**Homo sapiens PDCD1 – Programmed cell death protein 1 [Q15116]**

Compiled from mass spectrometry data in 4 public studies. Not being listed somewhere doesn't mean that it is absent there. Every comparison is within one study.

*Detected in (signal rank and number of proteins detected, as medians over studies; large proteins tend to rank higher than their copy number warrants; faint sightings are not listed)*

* Merkel cell carcinoma xenograft tumor (Homo sapiens with Mus musculus) [#5800 of 11000 (1 study)]

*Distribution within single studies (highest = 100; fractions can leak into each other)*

* HPB-ALL cells 100, COG-LL-402h cells 81, MOLT-17 cells 33, CCRF-SB cells 29, down to 697 cells 8

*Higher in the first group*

* MARS14-depleted blood plasma of patients with metastatic cutaneous melanoma; anti-PD-1 treatment (after first cycle) vs before treatment: 4.1x (n=13)

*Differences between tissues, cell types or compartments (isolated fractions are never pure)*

* Homo sapiens CD4+ T cells; membrane/organelle fraction vs cytosol, resting cells: 2x higher (n=3)